## FAM168A (Uncharacterized protein) in Gallus gallus [E1C589]

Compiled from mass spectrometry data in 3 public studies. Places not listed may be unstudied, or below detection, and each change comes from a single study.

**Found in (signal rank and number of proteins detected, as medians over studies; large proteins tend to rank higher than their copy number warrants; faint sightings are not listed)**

- brain [rank 2900 of 6300 (1 study)]
- DT40 cells [rank 3300 of 6100 (1 study)]
- chondrogenic micromass culture [rank 3800 of 5900 (1 study)]

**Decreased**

- day 15 vs day 1 of chondrogenic culture — chondrogenic micromass cultures from chicken embryonic limb bud chondroprogenitor cells — quantified only in Day 1 (n=3)
- day 6 vs day 1 of chondrogenic culture — chondrogenic micromass cultures from chicken embryonic limb bud chondroprogenitor cells — quantified only in Day 1 (n=3)